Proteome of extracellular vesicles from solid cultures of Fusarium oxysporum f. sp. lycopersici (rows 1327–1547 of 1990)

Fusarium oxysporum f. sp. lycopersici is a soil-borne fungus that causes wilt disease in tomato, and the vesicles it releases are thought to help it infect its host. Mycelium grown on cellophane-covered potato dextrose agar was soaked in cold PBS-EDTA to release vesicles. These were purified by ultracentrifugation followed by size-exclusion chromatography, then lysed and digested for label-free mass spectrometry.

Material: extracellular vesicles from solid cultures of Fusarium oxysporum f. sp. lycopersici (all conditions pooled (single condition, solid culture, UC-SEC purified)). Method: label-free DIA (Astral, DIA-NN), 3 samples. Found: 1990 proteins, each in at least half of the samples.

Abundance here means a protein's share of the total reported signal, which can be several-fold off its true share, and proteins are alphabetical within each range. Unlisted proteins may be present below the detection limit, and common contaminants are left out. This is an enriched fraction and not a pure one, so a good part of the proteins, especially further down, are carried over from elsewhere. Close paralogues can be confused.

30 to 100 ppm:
gene	name
ALA1	Alanine--tRNA ligase
FOTG_00104	V-type ATPase, D subunit
FOTG_00116	Uracil phosphoribosyltransferase
FOTG_00163	AP-3 complex subunit delta
FOTG_00180	Small acidic protein
FOTG_00192	Calcineurin subunit B
FOTG_00237	Mannosyltransferase
FOTG_00273	F-box domain-containing protein
FOTG_00302	CMGC/GSK protein kinase
FOTG_00306	ATPase
FOTG_00360	Rhomboid-type serine protease
FOTG_00367	Importin N-terminal domain-containing protein
FOTG_00398	High mobility group protein I
FOTG_00403	Cohesin complex subunit SA-1/2
FOTG_00481	Carboxylic ester hydrolase
FOTG_00504	receptor protein-tyrosine kinase
FOTG_00511	Copper transport protein
FOTG_00558	AMMECR1 domain-containing protein
FOTG_00651	Tetratricopeptide repeat protein 1
FOTG_00666	DNA-directed RNA polymerase I and III subunit RPAC2
FOTG_00701	Pof6 interactor protein 1
FOTG_00732	Lysine-specific histone demethylase 1
FOTG_00742	Arginosuccinase
FOTG_00777	AB hydrolase-1 domain-containing protein
FOTG_00791	Glycogen [starch] synthase
FOTG_00815	Signal peptidase subunit 3
FOTG_00825	Translation initiation factor 4E
FOTG_00850	UV excision repair protein RAD23
FOTG_01038	G3BP-like protein
FOTG_01067	Questionable protein
FOTG_01107	Guanine nucleotide-exchange factor SEC12
FOTG_01139	DMAP1-binding domain-containing protein
FOTG_01305	Bacterial surface antigen (D15) domain-containing protein
FOTG_01376	Fused signal recognition particle receptor
FOTG_01421	Superoxide dismutase
FOTG_01433	Septin-type G domain-containing protein
FOTG_01485	Alcohol dehydrogenase
FOTG_01530	AGC/YANK protein kinase
FOTG_01543	F-actin-capping protein subunit alpha
FOTG_01623	Carboxypeptidase
FOTG_01675	Class E vacuolar protein-sorting machinery protein HSE1
FOTG_01721	phosphoserine phosphatase
FOTG_01724	Elongation factor 3
FOTG_01769	ATP synthase subunit d, mitochondrial
FOTG_01802	Phosphoribosylaminoimidazole-succinocarboxamide synthase
FOTG_01819	Eukaryotic peptide chain release factor GTP-binding subunit
FOTG_01854	ABC transporter domain-containing protein
FOTG_01862	RRM domain-containing protein
FOTG_01869	DUF6699 domain-containing protein
FOTG_02027	Peptide hydrolase
FOTG_02136	TeaA receptor TeaR
FOTG_02204	Importin N-terminal domain-containing protein
FOTG_02238	Heterokaryon incompatibility Het-C protein
FOTG_02331	GH16 domain-containing protein
FOTG_02409	Trehalose-6-phosphate synthase
FOTG_02476	T-complex protein 1 subunit gamma
FOTG_02490	alpha-glucosidase
FOTG_02531	AAA+ ATPase domain-containing protein
FOTG_02652	GTP cyclohydrolase 1
FOTG_02665	MFS transporter, SIT family, siderophore-iron:H+ symporter
FOTG_02739	Isocitrate lyase
FOTG_02761	phospholipase D
FOTG_02954	Guanine nucleotide-binding protein alpha-2 subunit
FOTG_02960	PH domain-containing protein
FOTG_03006	NEDD8-conjugating enzyme UBC12
FOTG_03086	Cytochrome b561 domain-containing protein
FOTG_03095	Leukotriene A(4) hydrolase
FOTG_03170	Protein phosphatase
FOTG_03273	Translin
FOTG_03285	Uncharacterized protein
FOTG_03310	AB hydrolase-1 domain-containing protein
FOTG_03329	Transcription factor BYE1
FOTG_03360	Ecp2 effector protein domain-containing protein
FOTG_03404	U2 small nuclear ribonucleoprotein A'
FOTG_03498	3-isopropylmalate dehydratase
FOTG_03502	V-type proton ATPase subunit F
FOTG_03611	K Homology domain-containing protein
FOTG_03637	T-complex protein 1 subunit epsilon
FOTG_03710	Glycylpeptide N-tetradecanoyltransferase
FOTG_03715	Ethanolaminephosphotransferase (Aminoalcoholphosphotransferase)
FOTG_03810	Cell division control protein 25
FOTG_03846	S-adenosylmethionine-dependent methyltransferase-like protein
FOTG_03851	phenylalanine--tRNA ligase
FOTG_03854	DUF803 domain membrane protein
FOTG_03878	Zinc transporter ZIP9
FOTG_03906	Protein PBN1
FOTG_03934	Rab family, other
FOTG_04041	ABC transporter domain-containing protein
FOTG_04089	Sulfhydryl oxidase
FOTG_04093	Uncharacterized protein
FOTG_04280	Glutamate carboxypeptidase II
FOTG_04381	AAA+ ATPase domain-containing protein
FOTG_04458	Het-c protein
FOTG_04490	Stress-induced-phosphoprotein 1
FOTG_04565	homocitrate synthase
FOTG_04682	Protein transport protein sec1
FOTG_04718	Thioredoxin 1
FOTG_04733	NCS1 family nucleobase:cation symporter-1
FOTG_04753	Ion transport domain-containing protein
FOTG_04762	T-complex protein 1 subunit alpha
FOTG_04791	Developmental regulator flbA
FOTG_04805	Squalene monooxygenase
FOTG_04851	phospholipase D
FOTG_04873	Signal recognition particle subunit SRP68
FOTG_04897	ATP-dependent RNA helicase
FOTG_04924	Murein transglycosylase
FOTG_04928	Small-subunit processome Utp21 domain-containing protein
FOTG_04936	ABC transporter domain-containing protein
FOTG_05101	isocitrate dehydrogenase (NAD(+))
FOTG_05110	Nacht and wd40 domain protein
FOTG_05197	Kinesin motor domain-containing protein
FOTG_05217	4-amino-5-hydroxymethyl-2-methylpyrimidine phosphate synthase
FOTG_05238	FAD dependent oxidoreductase domain-containing protein
FOTG_05296	Aminopeptidase
FOTG_05313	Alpha-aminoadipate reductase
FOTG_05334	Protein alcS
FOTG_05654	NEDD8 protein
FOTG_05656	Prohibitin
FOTG_05672	Phosphoacetylglucosamine mutase
FOTG_05702	6,7-dimethyl-8-ribityllumazine synthase
FOTG_05705	ML-like domain-containing protein
FOTG_05720	Ribosome production factor 2 homolog
FOTG_05780	NAD-dependent epimerase/dehydratase domain-containing protein
FOTG_06005	Ca2+-transporting ATPase
FOTG_06024	Phenol 2-monooxygenase
FOTG_06092	dolichyl-diphosphooligosaccharide--protein glycotransferase
FOTG_06118	MAP kinase kinase kinase
FOTG_06178	DNA-directed RNA polymerases I and III subunit RPAC1
FOTG_06228	Acetyl-coenzyme A synthetase
FOTG_06263	Mannosyl-oligosaccharide glucosidase
FOTG_06310	Serine/threonine-protein phosphatase
FOTG_06341	ATP-dependent RNA helicase
FOTG_06509	CPA1 family monovalent cation:H+ antiporter
FOTG_06549	REM-1 domain-containing protein
FOTG_06702	Dehydrogenases with different specificities (Related to short-chain alcohol dehydrogenases)
FOTG_06775	MFS transporter, SP family, general alpha glucoside:H+ symporter
FOTG_06885	YAG7-like dimerisation domain-containing protein
FOTG_06894	C3H1-type domain-containing protein
FOTG_06896	RRM domain-containing protein
FOTG_06920	Amine oxidase domain-containing protein
FOTG_06993	Vesicular-fusion protein SEC18
FOTG_07042	chitinase
FOTG_07050	dihydrolipoyllysine-residue succinyltransferase
FOTG_07076	Vacuolar protein sorting-associated protein 4
FOTG_07214	Amidase domain-containing protein
FOTG_07333	Vacuolar protein 8
FOTG_07339	histone acetyltransferase
FOTG_07395	MHD domain-containing protein
FOTG_07437	Dihydrolipoyl dehydrogenase
FOTG_07477	Peptidase C14 caspase domain-containing protein
FOTG_07593	Cytochrome c oxidase subunit
FOTG_07793	Serine/threonine-protein phosphatase
FOTG_07817	Reticulon-like protein
FOTG_07919	Arf-GAP domain-containing protein
FOTG_07949	DNA-directed RNA polymerase subunit
FOTG_07978	Cytochrome c oxidase polypeptide 5, mitochondrial
FOTG_07993	Brix domain-containing protein
FOTG_08064	non-specific serine/threonine protein kinase
FOTG_08224	FAD-binding domain-containing protein
FOTG_08605	Ran GTPase-activating protein 1
FOTG_08666	Dolichyl-phosphate-mannose--protein mannosyltransferase
FOTG_08667	TdcF protein
FOTG_08691	Choriogenin Hminor
FOTG_08701	Annexin
FOTG_08715	Nucleolin
FOTG_08754	ER membrane protein SH3
FOTG_08843	Oxidoreductase
FOTG_08913	5-oxoprolinase (ATP-hydrolysing)
FOTG_08974	P/Homo B domain-containing protein
FOTG_08980	GABA permease
FOTG_09087	glutamine--tRNA ligase
FOTG_09166	Uncharacterized protein
FOTG_09186	Glucosamine-phosphate N-acetyltransferase
FOTG_09226	Palmitoyltransferase
FOTG_09370	Uncharacterized protein
FOTG_09415	Delta24-sterol reductase
FOTG_09442	Homoserine dehydrogenase
FOTG_09479	acetyl-CoA C-acetyltransferase
FOTG_09824	Defective in cullin neddylation protein
FOTG_09862	Vacuolar protein sorting-associated protein 35
FOTG_09938	Inhibitor I9 domain-containing protein
FOTG_10018	alpha-1,2-Mannosidase
FOTG_10098	Cutinase
FOTG_10129	RNA helicase
FOTG_10172	Small ribosomal subunit protein uS10m
FOTG_10266	Flavin-containing monooxygenase
FOTG_10301	Putative peptidase domain-containing protein
FOTG_10328	Inclusion body clearance protein IML2
FOTG_10565	Uncharacterized protein
FOTG_10667	Adenylosuccinate lyase
FOTG_10735	SMP-30/Gluconolactonase/LRE-like region domain-containing protein
FOTG_10973	CDP-alcohol phosphatidyltransferase class-I family protein C22A12.08c
FOTG_11124	Vault poly
FOTG_11952	A.thaliana hyp1 protein
FOTG_12103	Major facilitator superfamily (MFS) profile domain-containing protein
FOTG_12149	3-hydroxybutyrate dehydrogenase
FOTG_12292	CBM1 domain-containing protein
FOTG_12503	Cupin type-1 domain-containing protein
FOTG_12512	TRI13-cytochrome P450
FOTG_12518	Peptide hydrolase
FOTG_12689	G domain-containing protein
FOTG_12746	FAD-binding PCMH-type domain-containing protein
FOTG_13444	AB hydrolase-1 domain-containing protein
FOTG_13563	Heterokaryon incompatibility domain-containing protein
FOTG_13594	Methyltransferase
FOTG_14213	Condensin complex subunit 1
FOTG_14315	xanthine dehydrogenase
FOTG_14378	AA1-like domain-containing protein
FOTG_14416	methylmalonate-semialdehyde dehydrogenase (CoA acylating)
FOTG_14484	LITAF domain-containing protein
FOTG_14786	Carboxylic ester hydrolase
FOTG_14817	Fucose-specific lectin
FOTG_15035	ANX-14 annexin XIV
FOTG_15079	GST N-terminal domain-containing protein
FOTG_15250	1-acylglycerone phosphate reductase
FOTG_16337	Glucosidase 2 subunit beta
FOTG_16453	Leptomycin B resistance protein pmd1
FOTG_16503	FAD-dependent oxidoreductase domain-containing protein 1
FOTG_16930	Extracellular membrane protein CFEM domain-containing protein
FOTG_17577	Thioredoxin 1
LSM1	U6 snRNA-associated Sm-like protein LSm1